**ubiB_2 ABC transporter in Acinetobacter baumannii**

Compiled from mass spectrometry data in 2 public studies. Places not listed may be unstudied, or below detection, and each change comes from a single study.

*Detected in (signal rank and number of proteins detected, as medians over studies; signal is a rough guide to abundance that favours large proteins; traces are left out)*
cultured cells	no. 740 of 1800 (1 study)

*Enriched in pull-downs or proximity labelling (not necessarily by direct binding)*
Acinetobacter baumannii ATCC 17978 cultures, streptavidin pull-downs after photoaffinity labelling; 1x MIC photoaffinity probe with UV vs DMSO control without probe: 2.7x (n=4)
Acinetobacter baumannii ATCC 17978 cultures, streptavidin pull-downs after photoaffinity labelling; 1x MIC photoaffinity probe with UV vs the same probe without UV: 2.9x (n=4)